# Xenopus tropicalis phosphoenolpyruvate carboxykinase (GTP) (pck2)

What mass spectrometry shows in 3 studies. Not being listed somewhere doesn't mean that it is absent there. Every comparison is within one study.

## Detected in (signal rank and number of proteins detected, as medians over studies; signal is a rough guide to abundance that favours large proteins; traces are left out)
- embryo — #120 of 1900 (1 study)
- back skin — #1000 of 2100 (1 study)
- toe tip — #1300 of 2300 (1 study)
- toe tip with claw — #1500 of 2100 (1 study)

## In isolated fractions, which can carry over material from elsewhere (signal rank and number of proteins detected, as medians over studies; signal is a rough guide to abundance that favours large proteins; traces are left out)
- skin, stratum corneum — #290 of 1200 (1 study)